**Acetyl-CoA carboxylase (ACC) in Drosophila melanogaster**

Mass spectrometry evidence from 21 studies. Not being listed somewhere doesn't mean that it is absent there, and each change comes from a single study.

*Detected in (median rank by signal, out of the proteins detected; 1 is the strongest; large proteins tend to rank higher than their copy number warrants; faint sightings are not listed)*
* S2R+ cells  rank 83 of 4200 (1 study)
* prepupa  rank 260 of 6900 (1 study)
* flight muscle  rank 150 of 2200 (1 study)
* larva  rank 260 of 5100 (2 studies, 230 to 300)
* whole body  rank 250 of 3100 (3 studies, 170 to 350)
* head  rank 350 of 5300 (3 studies, 38 to 470)
* testis  rank 480 of 5700 (1 study)
* female reproductive tract  rank 280 of 1700 (1 study)
* midgut  rank 300 of 1400 (3 studies, 120 to 440)
* S2 cells (Drosophila melanogaster with Cricket paralysis virus)  rank 540 of 1400 (1 study)
* S2 cells  rank 580 of 1400 (1 study)

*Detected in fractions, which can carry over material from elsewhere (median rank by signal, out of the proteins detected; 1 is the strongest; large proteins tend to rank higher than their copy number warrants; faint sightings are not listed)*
* S2 cells, lipid droplets  rank 170 of 4100 (1 study)
* brain, mitochondria  rank 550 of 2000 (1 study)
* L2-4 cells, soluble nuclear extract  rank 820 of 3800 (1 study)
* L2-4 cells, chromatin  rank 1000 of 3400 (1 study)

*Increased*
* Drosophila melanogaster prepupae | Lsp2 knockdown vs control | 1.6-fold (n=6)

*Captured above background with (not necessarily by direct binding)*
* NeutrAvidin pull-downs of biotinylated proteins from fat body of Drosophila melanogaster larvae 6 h after wing imaginal disc ablation | Golgi Mgat2-TurboID vs cytosolic V5-TurboID labeling | 2.4-fold (n=3)
* NeutrAvidin pull-downs of biotinylated proteins from fat body of Drosophila melanogaster larvae 6 h after wing imaginal disc ablation | ER BirA*G3-ER vs cytosolic V5-TurboID labeling | 4.3-fold (n=3)
* NeutrAvidin pull-downs of biotinylated proteins from fat body of Drosophila melanogaster larvae 0 h after wing imaginal disc ablation | Golgi Mgat2-TurboID vs cytosolic V5-TurboID labeling | 3.8-fold (n=3)
* NeutrAvidin pull-downs of biotinylated proteins from fat body of Drosophila melanogaster larvae 0 h after wing imaginal disc ablation | ER BirA*G3-ER vs cytosolic V5-TurboID labeling | 5-fold (n=3)
* nucleic acid affinity pull-downs from lysates of Drosophila melanogaster S2 cells | poly(A:U) vs poly(U) | 2.5-fold (n=3)

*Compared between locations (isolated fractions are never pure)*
* Drosophila melanogaster | jump muscle vs flight muscle | 2.1-fold lower (n=2)